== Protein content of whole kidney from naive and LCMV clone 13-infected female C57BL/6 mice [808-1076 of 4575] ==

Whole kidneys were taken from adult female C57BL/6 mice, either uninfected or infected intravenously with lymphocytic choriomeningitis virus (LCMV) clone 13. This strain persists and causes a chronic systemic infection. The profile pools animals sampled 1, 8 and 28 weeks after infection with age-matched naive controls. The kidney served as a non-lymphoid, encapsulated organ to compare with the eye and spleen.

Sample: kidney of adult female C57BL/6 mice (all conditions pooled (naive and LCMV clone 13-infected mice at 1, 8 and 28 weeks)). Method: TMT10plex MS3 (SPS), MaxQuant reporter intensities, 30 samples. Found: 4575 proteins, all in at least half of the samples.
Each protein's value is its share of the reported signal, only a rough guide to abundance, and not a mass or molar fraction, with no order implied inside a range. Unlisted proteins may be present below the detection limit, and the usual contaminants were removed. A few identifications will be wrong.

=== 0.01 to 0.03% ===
* Aadac
* Abcc2
* Abce1
* Acaa1b
* Acot12
* Acot2
* Acot8
* Acp6
* Acsf2
* Acsf3
* Acss2
* Add3
* Adhfe1
* Agps
* Ak1
* Anxa3
* Anxa7
* Ap1m1
* Ap2b1
* Ap2m1
* Ap3b1
* Apmap
* Apoa4
* Apool
* As3mt
* Atic
* Atox1
* Atp2b1
* Atp5f1e
* Atp5me
* Atp5pf
* Atp6v1f
* Auh
* Bckdha
* Blmh
* Blvrb
* Ca5b
* Capn1
* Capn2
* Cbx3
* Cdh1
* Cdhr5
* Cfh
* Cgnl1
* Cluh
* Cobll1
* Comt
* Copg1
* Cryab
* Cse1l
* Csrp1
* Cttn
* Cyb5b
* Cyp2d26
* Cyp4b1
* Cyp51a1
* Dbnl
* Dctn1
* Dctn2
* Ddc
* Dhtkd1
* Dnaja2
* Dnm1l
* Dync1i2
* Eef1d
* Ehd3
* Eif2s1
* Eif3b
* Eif3l
* Eif4a2
* Eif4g1
* Enpp3
* Epb41l1
* Fahd1
* Fam210a
* Farsb
* Fbl
* Fbn1
* Fmo2
* Folr1
* Fth1
* Ftl1
* Fubp1
* G6pdx
* Gas2
* Gcn1
* Gfm1
* Gimap4
* Glrx3
* Glrx5
* Gls
* Gna11
* Gnas
* Gnb2
* Gnpda1
* Gpd1l
* Gspt1/Gspt2
* Gsta3
* Gstt3
* Hdgf
* Hebp1
* Hmgb2
* Hnrnpa1
* Hnrnpul2
* Hpcal1/Hpca
* Hsd11b1
* Hsd11b2
* Iars1
* Igkc
* Ilk
* Impa1
* Inmt
* Irgm1
* Isoc2a
* Jup
* Khsrp
* Kpnb1
* Krt8
* L2hgdh
* Lamp1
* Lman2
* Lrrc59
* Lyplal1
* Macroh2a2
* Maoa
* Mars1
* Mat2a
* Mecr
* Mettl26
* Mpst
* Mvp
* Myo18a
* Nadk2
* Naga
* Nars1
* Naxd
* Nccrp1
* Nckap1
* Ndufa11
* Ndufa12
* Ndufa5
* Ndufa6
* Ndufb9
* Nebl
* Nfs1
* Nit1
* Nomo1
* Nop58
* Npc2
* Nudc
* Nudt12
* Numa1
* Ola1
* Otub1
* Pa2g4
* Parva
* Pcbp2/Pcbp3
* Pdhx
* Pdia6
* Pepd
* Pfkm
* Pfkp
* Pgm3
* Pip4k2c
* Plg
* Plvap
* Pnpt1
* Ppid
* Ppif
* Prep
* Prkacb
* Prkar2a
* Prkcsh
* Prodh2
* Prpf8
* Psap
* Psma3
* Psma4
* Psma5
* Psma7
* Psmb1
* Psmb5
* Psmb7
* Psmc1
* Psmc5
* Psmc6
* Psmd11
* Psmd13
* Psmd5
* Psme1
* Ptbp1
* Ptgr2
* Purb
* Pvalb
* Qars1
* Rab18
* Rab2a
* Rab35
* Rab6a
* Rab8a
* Rars1
* Rbbp9
* Rnpep
* Rpl27
* Rpl27a
* Rpl32
* Rpl8
* Rpl9
* Rps14
* Rps15a
* Rps19
* Rps24
* Rps25
* Sacm1l
* Scly
* Scpep1
* Scrn2
* Sdhc
* Sdr39u1
* Septin2
* Serbp1
* Set
* Sf3b3
* Sfn
* Sfxn3
* Slc12a3
* Slc13a3
* Slc22a19
* Slc22a6
* Slc43a2
* Smc1a
* Smc3
* Snrnp70
* Snx1
* Sod3
* Srsf3
* Sugct
* Sult1c2
* Syne2
* Sypl1
* Tecr
* Top1
* Top2b
* Tpk1
* Tpm2
* Tpr
* Tpt1
* Tsfm
* Tspan8
* Txndc5
* Txnl1
* Ube2m
* Uggt1
* Umod
* Uroc1
* Ush1c
* Uso1
* Usp9x
* Vdac3
* Vps13c
* Vps29
* Wars1
* Xdh
* Yars1
* Ybx1
* Ywhab
* Ywhag
* Ywhah
* Zmpste24